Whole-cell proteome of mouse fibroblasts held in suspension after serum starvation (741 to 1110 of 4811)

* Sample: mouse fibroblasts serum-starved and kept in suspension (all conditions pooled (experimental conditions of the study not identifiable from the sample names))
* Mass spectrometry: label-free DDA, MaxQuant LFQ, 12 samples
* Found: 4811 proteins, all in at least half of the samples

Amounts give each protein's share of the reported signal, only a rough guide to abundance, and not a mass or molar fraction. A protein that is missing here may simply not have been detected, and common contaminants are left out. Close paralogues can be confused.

Rank	Gene name	Description	Share (%)	Seen in
741	Timm13	Mitochondrial import inner membrane translocase subunit Tim13	0.024	12/12
742	Me1	NADP-dependent malic enzyme	0.024	12/12
743	Pds5a	Sister chromatid cohesion protein PDS5 homolog A	0.024	12/12
744	Tjp1	Tight junction protein 1	0.024	12/12
745	Rac1/Rac2/Rac3	Ras-related C3 botulinum toxin substrate 1	0.023	12/12
746	Ezr	Ezrin	0.023	12/12
747	Abcf1	ATP-binding cassette sub-family F member 1	0.023	12/12
748	Sec13	Protein SEC13 homolog	0.023	12/12
749	Nomo1	BOS complex subunit NOMO1	0.023	12/12
750	Acot7	Cytosolic acyl coenzyme A thioester hydrolase	0.023	12/12
751	Atp1b3	Sodium/potassium-transporting ATPase subunit beta-3	0.023	12/12
752	Snrpa1	U2 small nuclear ribonucleoprotein A'	0.023	12/12
753	Eif2a	Eukaryotic translation initiation factor 2A	0.023	12/12
754	Tcea1	Transcription elongation factor A protein 1	0.023	12/12
755	Cstf2	Cleavage stimulation factor subunit 2	0.023	12/12
756	Msh2	DNA mismatch repair protein Msh2	0.023	12/12
757	Cox6b1	Cytochrome c oxidase subunit 6B1	0.023	12/12
758	Prkar1a	cAMP-dependent protein kinase type I-alpha regulatory subunit	0.023	12/12
759	Rab2a	Ras-related protein Rab-2A	0.023	12/12
760	Capn2	Calpain-2 catalytic subunit	0.023	12/12
761	Cox4i1	Cytochrome c oxidase subunit 4 isoform 1, mitochondrial	0.023	12/12
762	Brix1	Ribosome biogenesis protein BRX1 homolog	0.023	12/12
763	Nup214	Nuclear pore complex protein Nup214	0.023	12/12
764	Slc25a12	Electrogenic aspartate/glutamate antiporter SLC25A12, mitochondrial	0.023	12/12
765	Cops3	COP9 signalosome complex subunit 3	0.023	12/12
766	RTRAF	RNA transcription, translation and transport factor protein	0.023	12/12
767	Stoml2	Stomatin-like protein 2, mitochondrial	0.023	12/12
768	Rpa1	Replication protein A 70 kDa DNA-binding subunit	0.023	12/12
769	Msh6	DNA mismatch repair protein Msh6	0.023	12/12
770	Mov10	Putative helicase MOV-10	0.023	12/12
771	Uso1	General vesicular transport factor p115	0.022	12/12
772	Ube2v1	Ubiquitin-conjugating enzyme E2 variant 1	0.022	12/12
773	Top2b	DNA topoisomerase 2-beta	0.022	12/12
774	Tubb2a	Tubulin beta-2A chain	0.022	12/12
775	Son	Protein SON	0.022	12/12
776	Psma3	Proteasome subunit alpha type-3	0.022	12/12
777	Ddost	Dolichyl-diphosphooligosaccharide--protein glycosyltransferase 48 kDa subunit	0.022	12/12
778	Rbm25	RNA-binding protein 25	0.022	12/12
779	Plaa	Phospholipase A-2-activating protein	0.022	12/12
780	Psme2	Proteasome activator complex subunit 2	0.022	12/12
781	Ctnnd1	Catenin delta-1	0.022	12/12
782	Sucla2	Succinate--CoA ligase [ADP-forming] subunit beta, mitochondrial	0.022	12/12
783	Ppp2r5d	Serine/threonine-protein phosphatase 2A 56 kDa regulatory subunit	0.022	12/12
784	Arcn1	Coatomer subunit delta	0.022	12/12
785	Txnl1	Thioredoxin-like protein 1	0.022	12/12
786	Hnrnph2	Heterogeneous nuclear ribonucleoprotein H2	0.022	12/12
787	Agps	Alkyldihydroxyacetonephosphate synthase, peroxisomal	0.022	12/12
788	Bcat1	Branched-chain-amino-acid aminotransferase, cytosolic	0.022	12/12
789	Gnb1	Guanine nucleotide-binding protein G(I)/G(S)/G(T) subunit beta-1	0.022	12/12
790	Snrnp40	U5 small nuclear ribonucleoprotein 40 kDa protein	0.022	12/12
791	Etf1	Eukaryotic peptide chain release factor subunit 1	0.022	12/12
792	Ptbp3	Polypyrimidine tract-binding protein 3	0.022	12/12
793	Capza2	F-actin-capping protein subunit alpha-2	0.022	12/12
794	Grpel1	GrpE protein homolog 1, mitochondrial	0.022	12/12
795	Nup133	Nuclear pore complex protein Nup133	0.022	12/12
796	Psmd5	26S proteasome non-ATPase regulatory subunit 5	0.022	12/12
797	Cdv3	Protein CDV3	0.022	12/12
798	Ide	Insulin-degrading enzyme	0.022	12/12
799	Pygb	Glycogen phosphorylase, brain form	0.022	12/12
800	Psph	Phosphoserine phosphatase	0.022	12/12
801	Mtch2	Mitochondrial carrier homolog 2	0.022	12/12
802	Rrp12	RRP12-like protein	0.022	12/12
803	Rab6a	Ras-related protein Rab-6A	0.021	12/12
804	Usp9x	Ubiquitin carboxyl-terminal hydrolase 9X	0.021	12/12
805	Nnt	NAD(P) transhydrogenase, mitochondrial	0.021	12/12
806	Arf4	ADP-ribosylation factor 4	0.021	12/12
807	Hat1	Histone acetyltransferase type B catalytic subunit	0.021	12/12
808	Ddx23	Probable ATP-dependent RNA helicase DDX23	0.021	12/12
809	Gdi1	Rab GDP dissociation inhibitor alpha	0.021	12/12
810	Fau	Ubiquitin-like FUBI-ribosomal protein eS30 fusion protein	0.021	12/12
811	Arhgef2	Rho guanine nucleotide exchange factor 2	0.021	12/12
812	Tuba1a	Tubulin alpha-1A chain	0.021	12/12
813	Esyt1	Extended synaptotagmin-1	0.021	12/12
814	Lsm2	U6 snRNA-associated Sm-like protein LSm2	0.021	12/12
815	Nsf	Vesicle-fusing ATPase	0.021	12/12
816	Pycr2	Pyrroline-5-carboxylate reductase 2	0.021	12/12
817	Pelp1	Proline-, glutamic acid- and leucine-rich protein 1	0.021	12/12
818	Mvp	Major vault protein	0.021	12/12
819	Usp7	Ubiquitin carboxyl-terminal hydrolase 7	0.021	12/12
820	Bcap31	B-cell receptor-associated protein 31	0.021	12/12
821	Cope	Coatomer subunit epsilon	0.021	12/12
822	Utrn	Utrophin	0.021	12/12
823	Gpt2	Alanine aminotransferase 2	0.021	12/12
824	Pdap1	28 kDa heat- and acid-stable phosphoprotein	0.021	12/12
825	Srp72	Signal recognition particle subunit SRP72	0.021	12/12
826	Actl6a	Actin-like protein 6A	0.021	12/12
827	Me2	NAD-dependent malic enzyme, mitochondrial	0.021	12/12
828	Sdhb	Succinate dehydrogenase [ubiquinone] iron-sulfur subunit, mitochondrial	0.021	12/12
829	Rps23	Small ribosomal subunit protein uS12	0.021	12/12
830	Dhx38	Pre-mRNA-splicing factor ATP-dependent RNA helicase PRP16	0.021	12/12
831	Wdr36	WD repeat domain 36	0.021	12/12
832	Ndrg1	Protein NDRG1	0.021	12/12
833	Ipo4	Importin-4	0.021	12/12
834	Hspa1b	Heat shock 70 kDa protein 1B	0.02	12/12
835	Abcd3	ATP-binding cassette sub-family D member 3	0.02	12/12
836	Cops4	COP9 signalosome complex subunit 4	0.02	12/12
837	Psma2	Proteasome subunit alpha type-2	0.02	12/12
838	Ahsa1	Activator of 90 kDa heat shock protein ATPase homolog 1	0.02	12/12
839	Nol6	Nucleolar protein 6	0.02	12/12
840	Mthfd2	Bifunctional methylenetetrahydrofolate dehydrogenase/cyclohydrolase, mitochondrial	0.02	12/12
841	Tnks1bp1	182 kDa tankyrase-1-binding protein	0.02	12/12
842	Arpc4	Actin-related protein 2/3 complex subunit 4	0.02	12/12
843	Manf	Mesencephalic astrocyte-derived neurotrophic factor	0.02	12/12
844	Atxn2l	Ataxin-2-like protein	0.02	12/12
845	Cnot1	CCR4-NOT transcription complex subunit 1	0.02	12/12
846	Rpl38	Large ribosomal subunit protein eL38	0.02	12/12
847	Hspa4l	Heat shock 70 kDa protein 4L	0.02	12/12
848	Idh3g	Isocitrate dehydrogenase [NAD] subunit gamma 1, mitochondrial	0.02	12/12
849	Mdc1	Mediator of DNA damage checkpoint protein 1	0.02	12/12
850	Isg15	Ubiquitin-like protein ISG15	0.02	12/12
851	Pfkm	ATP-dependent 6-phosphofructokinase, muscle type	0.02	12/12
852	Plin3	Perilipin-3	0.02	12/12
853	Anxa4	Annexin A4	0.02	12/12
854	Dctn1	Dynactin subunit 1	0.02	12/12
855	Hsd17b12	Very-long-chain 3-oxoacyl-CoA reductase	0.02	12/12
856	Rpl35a	Large ribosomal subunit protein eL33	0.02	12/12
857	Cul4b	Cullin-4B	0.02	12/12
858	Scrib	Protein scribble homolog	0.02	12/12
859	Itgb1	Integrin beta-1	0.02	12/12
860	Acot9/Acot10	Acyl-coenzyme A thioesterase 9, mitochondrial	0.02	12/12
861	Atp5mg	ATP synthase F(0) complex subunit g, mitochondrial	0.02	12/12
862	Letm1	Mitochondrial proton/calcium exchanger protein	0.02	12/12
863	Cpsf6	Cleavage and polyadenylation specificity factor subunit 6	0.02	12/12
864	Itgav	Integrin alpha-V	0.02	12/12
865	Gls	Glutaminase kidney isoform, mitochondrial	0.02	12/12
866	Csnk2b	Casein kinase II subunit beta	0.02	12/12
867	Coro1b	Coronin-1B	0.02	12/12
868	Ccdc47	PAT complex subunit CCDC47	0.019	12/12
869	Cbr2	Carbonyl reductase [NADPH] 2	0.019	12/12
870	Rfc5	Replication factor C subunit 5	0.019	12/12
871	Slc25a11	Mitochondrial 2-oxoglutarate/malate carrier protein	0.019	12/12
872	Psmb4	Proteasome subunit beta type-4	0.019	12/12
873	Sap18	Histone deacetylase complex subunit SAP18	0.019	12/12
874	Snrpn/Snrpb	Small nuclear ribonucleoprotein-associated protein N	0.019	12/12
875	Cops2	COP9 signalosome complex subunit 2	0.019	12/12
876	Cnpy2	Protein canopy homolog 2	0.019	12/12
877	Pc	Pyruvate carboxylase, mitochondrial	0.019	12/12
878	Magoh	Protein mago nashi homolog	0.019	12/12
879	Myg1	MYG1 exonuclease	0.019	12/12
880	Mtrex	Exosome RNA helicase MTR4	0.019	12/12
881	Eci1	Enoyl-CoA delta isomerase 1, mitochondrial	0.019	12/12
882	Acadl	Long-chain specific acyl-CoA dehydrogenase, mitochondrial	0.019	12/12
883	Sumo3	Small ubiquitin-related modifier 3	0.019	11/12
884	Acaa2	3-ketoacyl-CoA thiolase, mitochondrial	0.019	12/12
885	Pak2	Serine/threonine-protein kinase PAK 2	0.019	12/12
886	Twf1	Twinfilin-1	0.019	12/12
887	Acads	Short-chain specific acyl-CoA dehydrogenase, mitochondrial	0.019	12/12
888	Col6a1	Collagen alpha-1(VI) chain	0.019	12/12
889	Hnrnpul1	Heterogeneous nuclear ribonucleoprotein U-like protein 1	0.019	12/12
890	Syne2	Nesprin-2	0.019	12/12
891	Nudt21	Cleavage and polyadenylation specificity factor subunit 5	0.019	12/12
892	Gatad2b	Transcriptional repressor p66-beta	0.019	12/12
893	Larp1	La-related protein 1	0.019	12/12
894	Ahnak2		0.019	12/12
895	Ap2a1	AP-2 complex subunit alpha-1	0.019	12/12
896	Igf2bp2	Insulin-like growth factor 2 mRNA-binding protein 2	0.019	12/12
897	Suclg1	Succinate--CoA ligase [ADP/GDP-forming] subunit alpha, mitochondrial	0.018	12/12
898	Got1	Aspartate aminotransferase, cytoplasmic	0.018	12/12
899	Luc7l2	Putative RNA-binding protein Luc7-like 2	0.018	12/12
900	Rpa2	Replication protein A 32 kDa subunit	0.018	12/12
901	Vat1	Synaptic vesicle membrane protein VAT-1 homolog	0.018	12/12
902	Psmb7	Proteasome subunit beta type-7	0.018	12/12
903	Huwe1	E3 ubiquitin-protein ligase HUWE1	0.018	12/12
904	Rpl29	Large ribosomal subunit protein eL29	0.018	12/12
905	Galk1	Galactokinase	0.018	12/12
906	Kpna3	Importin subunit alpha-4	0.018	12/12
907	Rif1	Telomere-associated protein RIF1	0.018	12/12
908	Colgalt1	Procollagen galactosyltransferase 1	0.018	12/12
909	Ero1a	ERO1-like protein alpha	0.018	12/12
910	Pgls	6-phosphogluconolactonase	0.018	12/12
911	Gar1	H/ACA ribonucleoprotein complex subunit 1	0.018	12/12
912	Ncbp1	Nuclear cap-binding protein subunit 1	0.018	12/12
913	Emd	Emerin	0.018	12/12
914	Tp53bp1	TP53-binding protein 1	0.018	12/12
915	Acaca	Acetyl-CoA carboxylase 1	0.018	12/12
916	Atp6v1a	V-type proton ATPase catalytic subunit A	0.018	12/12
917	Efs	Embryonal Fyn-associated substrate	0.018	9/12
918	Adss2	Adenylosuccinate synthetase isozyme 2	0.018	12/12
919	Poldip3	Polymerase delta-interacting protein 3	0.018	12/12
920	Tpx2	Targeting protein for Xklp2	0.018	12/12
921	Tpd52l2	Tumor protein D54	0.018	12/12
922	Chmp4b	Charged multivesicular body protein 4b	0.018	12/12
923	Prpf3	U4/U6 small nuclear ribonucleoprotein Prp3	0.018	12/12
924	Nup160	Nuclear pore complex protein Nup160	0.018	12/12
925	Picalm	Phosphatidylinositol-binding clathrin assembly protein	0.017	12/12
926	Pycr3	Pyrroline-5-carboxylate reductase 3	0.017	12/12
927	Sun2	SUN domain-containing protein 2	0.017	12/12
928	Ddx42	ATP-dependent RNA helicase DDX42	0.017	12/12
929	Ctnnb1	Catenin beta-1	0.017	12/12
930	Bag6	Large proline-rich protein BAG6	0.017	12/12
931	Nup153	Nuclear pore complex protein Nup153	0.017	12/12
932	Pum3	Pumilio homolog 3	0.017	12/12
933	Sgta	Small glutamine-rich tetratricopeptide repeat-containing protein alpha	0.017	12/12
934	Psmb3	Proteasome subunit beta type-3	0.017	12/12
935	Dbn1	Drebrin	0.017	12/12
936	Pdxdc1	Pyridoxal-dependent decarboxylase domain-containing protein 1	0.017	12/12
937	Rpl37a	Large ribosomal subunit protein eL43	0.017	12/12
938	Usp14	Ubiquitin carboxyl-terminal hydrolase 14	0.017	12/12
939	Timm8a1	Mitochondrial import inner membrane translocase subunit Tim8 A	0.017	12/12
940	Lyar	Cell growth-regulating nucleolar protein	0.017	12/12
941	Cpne1	Copine-1	0.017	12/12
942	Ncapg	Non-SMC condensin I complex, subunit G	0.017	12/12
943	Srp68	Signal recognition particle subunit SRP68	0.017	12/12
944	Rcc1	Regulator of chromosome condensation	0.017	12/12
945	Ciapin1	Anamorsin	0.017	12/12
946	Hsd17b4	Peroxisomal multifunctional enzyme type 2	0.017	12/12
947	Psmd4	26S proteasome non-ATPase regulatory subunit 4	0.017	12/12
948	Pabpn1	Polyadenylate-binding protein 2	0.017	12/12
949	Slc25a24	Mitochondrial adenyl nucleotide antiporter SLC25A24	0.017	12/12
950	Smarca4	SWI/SNF-related matrix-associated actin-dependent regulator of chromatin subfamily A member 4	0.017	12/12
951	Atp5me	ATP synthase F(0) complex subunit e, mitochondrial	0.017	12/12
952	U2surp	U2 snRNP-associated SURP motif-containing protein	0.017	12/12
953	Cops5	COP9 signalosome complex subunit 5	0.017	12/12
954	Srprb	Signal recognition particle receptor subunit beta	0.017	12/12
955	Dctn2	Dynactin subunit 2	0.017	12/12
956	Wars1	Tryptophan--tRNA ligase, cytoplasmic	0.017	12/12
957	Cox5b	Cytochrome c oxidase subunit 5B, mitochondrial	0.017	10/12
958	Faf2	FAS-associated factor 2	0.016	12/12
959	Wdr43	WD repeat-containing protein 43	0.016	12/12
960	Ubr4	E3 ubiquitin-protein ligase UBR4	0.016	12/12
961	Hmga2	High mobility group protein HMGI-C	0.016	12/12
962	Supt5h	Transcription elongation factor SPT5	0.016	12/12
963	Lpp	Lipoma-preferred partner homolog	0.016	12/12
964	Otub1	Ubiquitin thioesterase OTUB1	0.016	12/12
965	Kpna6	Importin subunit alpha-7	0.016	12/12
966	Glrx3	Glutaredoxin-3	0.016	12/12
967	Rfc4	Replication factor C subunit 4	0.016	12/12
968	Tbl3	Transducin beta-like protein 3	0.016	12/12
969	Nherf1	Na(+)/H(+) exchange regulatory cofactor NHE-RF1	0.016	12/12
970	Capns1	Calpain small subunit 1	0.016	12/12
971	Mesd	LRP chaperone MESD	0.016	12/12
972	Get3	ATPase GET3	0.016	12/12
973	Ogt	UDP-N-acetylglucosamine--peptide N-acetylglucosaminyltransferase 110 kDa subunit	0.016	12/12
974	Atp13a1	Endoplasmic reticulum transmembrane helix translocase	0.016	12/12
975	Srsf9	Serine/arginine-rich splicing factor 9	0.016	12/12
976	Eif4a2	Eukaryotic initiation factor 4A-II	0.016	12/12
977	Btf3l4	Transcription factor BTF3 homolog 4	0.016	12/12
978	Ubap2	Ubiquitin-associated protein 2	0.016	12/12
979	Nup50	Nuclear pore complex protein Nup50	0.016	12/12
980	Rcn2	Reticulocalbin-2	0.016	12/12
981	Birc6	Dual E2 ubiquitin-conjugating enzyme/E3 ubiquitin-protein ligase BIRC6	0.016	12/12
982	Hk2	Hexokinase-2	0.016	12/12
983	Bzw1	eIF5-mimic protein 2	0.016	12/12
984	Ccar2	Cell cycle and apoptosis regulator protein 2	0.016	12/12
985	Lrrc47	Leucine-rich repeat-containing protein 47	0.016	12/12
986	Smarcc2	SWI/SNF complex subunit SMARCC2	0.016	12/12
987	Copz1	Coatomer subunit zeta-1	0.016	12/12
988	Pacsin2	Protein kinase C and casein kinase substrate in neurons protein 2	0.016	12/12
989	Rfc3	Replication factor C subunit 3	0.016	12/12
990	Niban2	Protein Niban 2	0.016	12/12
991	Erp44	Endoplasmic reticulum resident protein 44	0.016	12/12
992	Prp4k	Serine/threonine-protein kinase PRP4 homolog	0.016	12/12
993	Prrc2a	Protein PRRC2A	0.016	12/12
994	Arhgap1	Rho GTPase-activating protein 1	0.016	12/12
995	Ppp1r12a	Protein phosphatase 1 regulatory subunit 12A	0.016	12/12
996	Heatr3	HEAT repeat-containing protein 3	0.016	12/12
997	Pgrmc1	Membrane-associated progesterone receptor component 1	0.016	12/12
998	Arpc2	Actin-related protein 2/3 complex subunit 2	0.016	12/12
999	Rap1b	Ras-related protein Rap-1b	0.016	12/12
1000	Gps1	COP9 signalosome complex subunit 1	0.016	12/12
1001	Ssr4	Translocon-associated protein subunit delta	0.016	12/12
1002	Suclg2	Succinate--CoA ligase [GDP-forming] subunit beta, mitochondrial	0.016	12/12
1003	Sart1	U4/U6.U5 tri-snRNP-associated protein 1	0.016	12/12
1004	Rab11fip1	Rab11 family-interacting protein 1	0.015	10/12
1005	Gaa	Lysosomal alpha-glucosidase	0.015	12/12
1006	Adnp	Activity-dependent neuroprotector homeobox protein	0.015	12/12
1007	Uqcrh	Cytochrome b-c1 complex subunit 6, mitochondrial	0.015	12/12
1008	Rfc2	Replication factor C subunit 2	0.015	12/12
1009	Anp32e	Acidic leucine-rich nuclear phosphoprotein 32 family member E	0.015	12/12
1010	Atxn10	Ataxin-10	0.015	12/12
1011	Snx1	Sorting nexin-1	0.015	12/12
1012	Tomm34	Mitochondrial import receptor subunit TOM34	0.015	12/12
1013	Ehd2	EH domain-containing protein 2	0.015	12/12
1014	Hacd3	Very-long-chain (3R)-3-hydroxyacyl-CoA dehydratase 3	0.015	12/12
1015	Fxr1	RNA-binding protein FXR1	0.015	12/12
1016	Hprt1	Hypoxanthine-guanine phosphoribosyltransferase	0.015	12/12
1017	Ndufv1	NADH dehydrogenase [ubiquinone] flavoprotein 1, mitochondrial	0.015	12/12
1018	Marcks	Myristoylated alanine-rich C-kinase substrate	0.015	12/12
1019	Bop1	Ribosome biogenesis protein BOP1	0.015	12/12
1020	Nup85	Nuclear pore complex protein Nup85	0.015	12/12
1021	Eif3k	Eukaryotic translation initiation factor 3 subunit K	0.015	12/12
1022	Pmpca	Mitochondrial-processing peptidase subunit alpha	0.015	12/12
1023	Acad9	Complex I assembly factor ACAD9, mitochondrial	0.015	12/12
1024	Pnn	Pinin	0.015	12/12
1025	Gng5	Guanine nucleotide-binding protein G(I)/G(S)/G(O) subunit gamma-5	0.015	12/12
1026	Hmox2	Heme oxygenase 2	0.015	12/12
1027	Cox6c	Cytochrome c oxidase subunit 6C	0.015	12/12
1028	Smu1	WD40 repeat-containing protein SMU1	0.015	12/12
1029	Prmt5	Protein arginine N-methyltransferase 5	0.015	12/12
1030	Celf1	CUGBP Elav-like family member 1	0.015	12/12
1031	Fkbp2	Peptidyl-prolyl cis-trans isomerase FKBP2	0.015	12/12
1032	Nup62	Nuclear pore glycoprotein p62	0.015	12/12
1033	Aco1	Cytoplasmic aconitate hydratase	0.015	12/12
1034	Eloc	Elongin-C	0.015	12/12
1035	Dnajb11	DnaJ homolog subfamily B member 11	0.015	12/12
1036	Ppp1cb	Serine/threonine-protein phosphatase PP1-beta catalytic subunit	0.015	12/12
1037	Cat	Catalase	0.015	12/12
1038	Dnajc7	DnaJ homolog subfamily C member 7	0.015	12/12
1039	Nxf1	Nuclear RNA export factor 1	0.015	12/12
1040	Pnp	Purine nucleoside phosphorylase	0.015	12/12
1041	Polr2b	DNA-directed RNA polymerase II subunit RPB2	0.015	12/12
1042	Efcab3	EF-hand calcium binding domain 3	0.015	12/12
1043	Dnm2	Dynamin-2	0.015	12/12
1044	Wdr18	WD repeat-containing protein 18	0.015	12/12
1045	Ptbp2	Polypyrimidine tract-binding protein 2	0.015	12/12
1046	Gfm1	Elongation factor G, mitochondrial	0.015	12/12
1047	Ndufa10	NADH dehydrogenase [ubiquinone] 1 alpha subcomplex subunit 10, mitochondrial	0.015	12/12
1048	Dbi	Acyl-CoA-binding protein	0.015	12/12
1049	Psmb2	Proteasome subunit beta type-2	0.015	12/12
1050	Sec22b	Vesicle-trafficking protein SEC22b	0.014	12/12
1051	Snx3	Sorting nexin-3	0.014	12/12
1052	Rai14	Ankycorbin	0.014	12/12
1053	Stt3a	Dolichyl-diphosphooligosaccharide--protein glycosyltransferase subunit STT3A	0.014	12/12
1054	Lbr	Delta(14)-sterol reductase LBR	0.014	12/12
1055	Gcat	2-amino-3-ketobutyrate coenzyme A ligase, mitochondrial	0.014	12/12
1056	Snx5	Sorting nexin-5	0.014	12/12
1057	Cherp	Calcium homeostasis endoplasmic reticulum protein	0.014	12/12
1058	Eea1	Early endosome antigen 1	0.014	12/12
1059	Pafah1b1	Platelet-activating factor acetylhydrolase IB subunit beta	0.014	12/12
1060	Maoa	Amine oxidase [flavin-containing] A	0.014	12/12
1061	Rrs1	Ribosome biogenesis regulatory protein homolog	0.014	12/12
1062	Sar1a	Small COPII coat GTPase SAR1A	0.014	12/12
1063	Sart3	Spliceosome associated factor 3, U4/U6 recycling protein	0.014	12/12
1064	Ints3	Integrator complex subunit 3	0.014	12/12
1065	Lsm4	U6 snRNA-associated Sm-like protein LSm4	0.014	12/12
1066	Lta4h	Leukotriene A-4 hydrolase	0.014	12/12
1067	Sec23ip	SEC23-interacting protein	0.014	12/12
1068	Snrpb2	U2 small nuclear ribonucleoprotein B''	0.014	12/12
1069	Pabpc4	Polyadenylate-binding protein	0.014	12/12
1070	Dnajc3	DnaJ homolog subfamily C member 3	0.014	12/12
1071	Scpep1	Retinoid-inducible serine carboxypeptidase	0.014	12/12
1072	Comt	Catechol O-methyltransferase	0.014	12/12
1073	Purb	Transcriptional regulator protein Pur-beta	0.014	12/12
1074	Fis1	Mitochondrial fission 1 protein	0.014	12/12
1075	Gatd3	Glutamine amidotransferase-like class 1 domain-containing protein 3, mitochondrial	0.014	12/12
1076	Snrpg	Small nuclear ribonucleoprotein G	0.014	12/12
1077	Farsb	Phenylalanine--tRNA ligase beta subunit	0.014	12/12
1078	Mecr	Enoyl-[acyl-carrier-protein] reductase, mitochondrial	0.014	12/12
1079	Drg1	Developmentally-regulated GTP-binding protein 1	0.014	12/12
1080	Mavs	Mitochondrial antiviral-signaling protein	0.014	12/12
1081	Ddx19a	ATP-dependent RNA helicase DDX19A	0.014	12/12
1082	Mdn1	Midasin	0.014	12/12
1083	Dcps	m7GpppX diphosphatase	0.014	12/12
1084	Nap1l4	Nucleosome assembly protein 1-like 4	0.014	12/12
1085	Pes1	Pescadillo homolog	0.014	12/12
1086	Sec63	Translocation protein SEC63 homolog	0.014	12/12
1087	Metap1	Methionine aminopeptidase 1	0.014	12/12
1088	Skp1	S-phase kinase-associated protein 1	0.014	12/12
1089	Srsf10	Serine/arginine-rich splicing factor 10	0.014	12/12
1090	Sugt1	Protein SGT1 homolog	0.014	12/12
1091	Atp6v1b2	V-type proton ATPase subunit B, brain isoform	0.014	12/12
1092	Cyc1	Cytochrome c1, heme protein, mitochondrial	0.014	12/12
1093	Rpl7l1	Large ribosomal subunit protein uL30-like 1	0.014	12/12
1094	Plod3	Multifunctional procollagen lysine hydroxylase and glycosyltransferase LH3	0.014	12/12
1095	Ephx1	Epoxide hydrolase 1	0.014	12/12
1096	Ptk7	Inactive tyrosine-protein kinase 7	0.014	12/12
1097	Sec23a	Protein transport protein Sec23A	0.014	12/12
1098	Csrp1	Cysteine and glycine-rich protein 1	0.013	12/12
1099	Nup35	Nucleoporin NUP35	0.013	12/12
1100	Flii	Protein flightless-1 homolog	0.013	12/12
1101	Opa1	Dynamin-like GTPase OPA1, mitochondrial	0.013	12/12
1102	Thoc2	THO complex subunit 2	0.013	12/12
1103	Bag3	BAG family molecular chaperone regulator 3	0.013	12/12
1104	Erlin2	Erlin-2	0.013	12/12
1105	Ak3	GTP:AMP phosphotransferase AK3, mitochondrial	0.013	12/12
1106	Nans	N-acetylneuraminate-9-phosphate synthase	0.013	12/12
1107	Ptcd3	Small ribosomal subunit protein mS39	0.013	12/12
1108	Brd4	Bromodomain-containing protein 4	0.013	12/12
1109	Nploc4	Nuclear protein localization protein 4 homolog	0.013	12/12
1110	Dhfr	Dihydrofolate reductase	0.013	12/12